**Daphnia magna Protein translation factor SUI1 (APZ42_019848)**

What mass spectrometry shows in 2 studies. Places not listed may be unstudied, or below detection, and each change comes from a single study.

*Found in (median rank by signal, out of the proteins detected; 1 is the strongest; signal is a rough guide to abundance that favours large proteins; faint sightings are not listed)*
* gut: #1500 of 5000 (1 study)
* whole body: #1500 of 4400 (1 study)
* whole organism: #1100 of 2300 (1 study)